Mus musculus Apba2 (Amyloid-beta A4 precursor protein-binding family A member 2) [P98084]

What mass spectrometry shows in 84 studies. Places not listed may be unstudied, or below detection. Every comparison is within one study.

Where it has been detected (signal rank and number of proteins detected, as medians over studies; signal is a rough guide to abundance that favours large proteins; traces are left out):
  hippocampus	#2500 of 4900 (24 studies, middle half 2300 to 3100)
  cortical neurons (Mus musculus with West Nile virus)	#2600 of 4800 (1 study)
  late 1-cell embryo	#2700 of 5200 (2 studies)
  dentate gyrus	#2600 of 4700 (1 study)
  hippocampal neurons	#3300 of 7300 (2 studies, 3000 to 3600)
  striatum	#3200 of 6500 (5 studies, 1600 to 4500)
  cerebellum	#3100 of 6000 (5 studies, 1700 to 4600)
  MII oocytes	#2900 of 5200 (2 studies)
  cerebral cortex	#3300 of 6700 (8 studies, middle half 2500 to 3700)
  thalamus	#3800 of 8800 (1 study)
  astrocytes	#3300 of 6800 (2 studies, 2500 to 4100)
  late 2-cell embryo	#3000 of 5200 (2 studies, 2800 to 3200)
  cortex	#2700 of 4200 (1 study)
  midbrain	#3000 of 5100 (1 study)
  brain	#3500 of 6700 (19 studies, middle half 2400 to 3800)
  cortical neurons	#3300 of 5900 (4 studies, 2400 to 4100)
  primary neurons	#4200 of 9200 (1 study)
  nucleus accumbens	#3400 of 5400 (1 study)
  prefrontal cortex	#3400 of 5100 (3 studies, 2800 to 3800)
  hypothalamus	#4200 of 7100 (3 studies, 3900 to 4200)
  embryo head	#4400 of 7400 (1 study)
  epididymal white adipose tissue	#4300 of 6700 (2 studies, 3700 to 4800)
  retina	#4400 of 6800 (2 studies, 3500 to 5400)
  liver	#6800 of 11000 (1 study)
  kidney	#6900 of 11000 (1 study)

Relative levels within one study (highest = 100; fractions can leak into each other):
  brain 100, liver 42, kidney 39
  fractions of neural stem cells: cytosol 100, whole 67, nucleus 14

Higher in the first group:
  oocytes isolated from mouse ovaries | postnatal day 10 vs day 5 | 1.6× (n=6)

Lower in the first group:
  oocyte-like cells (mini-oocytes) induced in culture from mouse embryonic stem cells vs fully grown oocytes collected from ovaries of mice | 4F mini-oocytes (day 21) vs in vivo fully grown oocytes | 2.3× (n=3)
  oocytes isolated from mouse ovaries | postnatal day 15 vs day 10 | 1.6× (n=6)

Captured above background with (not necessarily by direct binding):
  streptavidin pull-downs of APEX2-biotinylated proteins from the striatum of adult mice with Anxa1-Cre-targeted dopamine axons | Anxa1-Cre APEX2 pull-down vs Cre-negative control, Lrrk2 G2019S vehicle | quantified only in G2019S vehicle (n=3)

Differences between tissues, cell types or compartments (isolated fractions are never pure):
  Mus musculus | dorsal spinal cord vs dorsal root ganglia | 2× higher (n=6)
  Mus musculus | kidney vs brain | 2.6× lower (n=2)
  Mus musculus | liver vs brain | 2.4× lower (n=2)
  mouse neural stem cells | nucleus vs cytosol | 7.5× lower (n=4)